== Sus scrofa STOM_tv1 (Erythrocyte band 7 integral membrane protein isoform a) ==

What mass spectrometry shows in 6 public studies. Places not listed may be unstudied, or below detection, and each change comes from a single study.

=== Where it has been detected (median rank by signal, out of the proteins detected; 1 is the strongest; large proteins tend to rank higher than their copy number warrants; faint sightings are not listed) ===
• right atrium [no. 710 of 5200 (1 study)]
• artery [no. 590 of 2100 (1 study)]
• left atrium [no. 1300 of 5200 (1 study)]
• jejunum [no. 730 of 1300 (1 study)]
• right ventricle [no. 1600 of 5000 (1 study)]
• left ventricle [no. 2000 of 5000 (1 study)]

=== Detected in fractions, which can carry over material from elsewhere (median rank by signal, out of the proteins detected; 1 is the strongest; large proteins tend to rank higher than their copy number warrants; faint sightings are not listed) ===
• seminal plasma, extracellular vesicles [no. 140 of 1400 (2 studies, 130 to 140)]
• liver, microsomes [no. 470 of 1600 (1 study)]
• artery, decellularized extracellular matrix [no. 720 of 2400 (1 study)]